== FA 24:1 ==

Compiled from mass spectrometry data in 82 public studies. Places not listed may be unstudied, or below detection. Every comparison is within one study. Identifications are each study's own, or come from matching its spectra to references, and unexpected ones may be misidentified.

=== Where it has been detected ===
blood plasma (Homo sapiens) [15 studies]
liver (Mus musculus) [7 studies]
blood serum (Homo sapiens) [5 studies]
feces (Homo sapiens) [3 studies]
kidney (Mus musculus) [3 studies]
skeletal muscle (Mus musculus) [3 studies]
blood plasma (Mus musculus) [3 studies]
blood plasma (Rattus norvegicus) [3 studies]
Huh-7 Lok cells (Homo sapiens) [2 studies]
umbilical cord blood plasma (Homo sapiens) [2 studies]
heart (Mus musculus) [2 studies]
ear skin (Mus musculus) [2 studies]
feces (Mus musculus) [2 studies]
retina (Mus musculus) [2 studies]
sciatic nerve (Mus musculus) [2 studies]
lung airways (Mus musculus) [2 studies]
liver (Rattus norvegicus) [2 studies]
eggs (Aedes albopictus) [1 study]
head (Drosophila melanogaster) [1 study]
HEK293 cells (Homo sapiens) [1 study]
white adipose tissue (Homo sapiens) [1 study]
Huh7 cells (Homo sapiens) [1 study]
subcutaneous adipose tissue (Homo sapiens) [1 study]
GSC 8-11 cells (Homo sapiens) [1 study]
pancreatic cyst fluid (Homo sapiens) [1 study]
skeletal muscle (Homo sapiens) [1 study]
muscle (Homo sapiens) [1 study]
liver (Homo sapiens) [1 study]
urine (Homo sapiens) [1 study]
jejunum lumen (Homo sapiens) [1 study]
hepatocytes (Homo sapiens) [1 study]
cord blood plasma (Homo sapiens) [1 study]
intestinal lumen (Homo sapiens) [1 study]
stool (Homo sapiens) [1 study]
blood (Homo sapiens) [1 study]
A549 cells (Homo sapiens) [1 study]
A549 cells (Homo sapiens with Rickettsia parkeri) [1 study]
HCT116 spheroids (Homo sapiens) [1 study]
HT-29 spheroids (Homo sapiens) [1 study]
mammary epithelial stem-like cells (Homo sapiens) [1 study]
brain (Mesocricetus auratus) [1 study]
adrenal gland (Mus musculus) [1 study]
brain (Mus musculus) [1 study]
brown adipose tissue (Mus musculus) [1 study]
small intestine (Mus musculus) [1 study]
testis (Mus musculus) [1 study]
white adipose tissue (Mus musculus) [1 study]
gastric antrum (Mus musculus) [1 study]
gastric corpus (Mus musculus) [1 study]
dorsal root ganglion (Mus musculus) [1 study]
epididymal adipose tissue (Mus musculus) [1 study]
bone marrow-derived macrophages (Mus musculus) [1 study]
tumor-infiltrating neutrophils (Mus musculus) [1 study]
macrophages (Mus musculus) [1 study]
lung (Mus musculus) [1 study]
lung (Mus musculus with Mycobacterium tuberculosis) [1 study]
inguinal adipose tissue (Mus musculus) [1 study]
perigonadal adipose tissue (Mus musculus) [1 study]
liver tumor (Mus musculus) [1 study]
extensor digitorum longus muscle (Mus musculus) [1 study]
soleus muscle (Mus musculus) [1 study]
blood serum (Mus musculus) [1 study]
CD8+ T cells (Mus musculus) [1 study]
spleen (Myotis lucifugus) [1 study]
spleen (Myotis lucifugus with Pseudogymnoascus destructans) [1 study]
white adipose tissue (Myotis lucifugus) [1 study]
distal colon (Rattus norvegicus) [1 study]
colon (Rattus norvegicus) [1 study]
intestinal neoplasm (Rattus norvegicus) [1 study]
blood serum (Rattus norvegicus) [1 study]
hippocampus (Rattus norvegicus) [1 study]
lung (Rattus norvegicus) [1 study]
brown adipose tissue (Rattus norvegicus) [1 study]
white adipose tissue (Rattus norvegicus) [1 study]
kidney (Rattus norvegicus) [1 study]
heart (Rattus norvegicus) [1 study]
tachyzoites (Toxoplasma gondii) [1 study]
feces (microbial community with Homo sapiens) [1 study]

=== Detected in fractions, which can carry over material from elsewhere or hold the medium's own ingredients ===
culture medium (Cricetulus griseus) [1 study]
gastric antrum, isolated glands (Mus musculus) [1 study]
gastric corpus, isolated glands (Mus musculus) [1 study]
gastrocnemius muscle, mitochondria (Rattus norvegicus) [1 study]

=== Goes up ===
TLR4 ligand (48 h) vs untreated — bone marrow-derived macrophages from male C57BL/6J mice — 1.6-fold (n=4)
TLR3 ligand (48 h) vs untreated, wild type — bone marrow-derived macrophages from C57BL/6J mice — 1.6-fold (n=3)
TLR3 ligand (48 h) vs untreated — bone marrow-derived macrophages from C57BL/6J mice — 1.7-fold (n=4)
TLR7 ligand (48 h) vs untreated — bone marrow-derived macrophages from C57BL/6J mice — 1.5-fold (n=4)
TLR4 ligand (48 h) vs untreated, in MyD88 knockout — bone marrow-derived macrophages from C57BL/6J mice — 1.8-fold (n=4)
TLR3 ligand vs untreated — bone marrow-derived macrophages from C57BL/6J mice, wild-type — 1.7-fold (n=4)
TLR4 ligand vs untreated — bone marrow-derived macrophages from C57BL/6J mice, wild-type — 2.1-fold (n=4)
TLR4 ligand plus interferon-gamma vs untreated — bone marrow-derived macrophages from C57BL/6J mice, wild-type — 1.5-fold (n=4)
AOM vs control — colon of rats — 1.7-fold (n=3)
Spade vs wild type at 10 weeks — ear skin of mice at 10 weeks of age — 5.2-fold (n=3)
fatty acid-enriched medium vs untreated — cultured primary human hepatocytes — 2.1-fold (n=4)
Fads2 knockout vs wild type — liver of 8-10 week old male C57BL/6J mice — 1.6-fold (n=3)
12 weeks after Mycobacterium tuberculosis infection vs uninfected — lung of adult female BALB/c mice — 1.9-fold (n=5)
Ldlr knockout vs wild type, both on normal diet — thioglycollate-elicited peritoneal macrophages of male mice — 1.5-fold (n=9)
Ldlr knockout vs wild type, both on high cholesterol/high fat diet — thioglycollate-elicited peritoneal macrophages of male mice — 1.7-fold (n=9)

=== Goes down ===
Pgd knockout vs Pgd flox/flox control — activated splenic CD8+ T cells from mice, cultured 24 h with anti-CD3, anti-CD28 and IL-2 — 1.5-fold (n=3)
sodium fluoroacetate (500 µM, 3 d) vs solvent control — Toxoplasma gondii tachyzoites grown in human myotube cultures and filter-purified — 2.1-fold (n=3)

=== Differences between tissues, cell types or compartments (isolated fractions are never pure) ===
cord blood vs first trimester maternal plasma — Homo sapiens — 2.4-fold higher (n=44)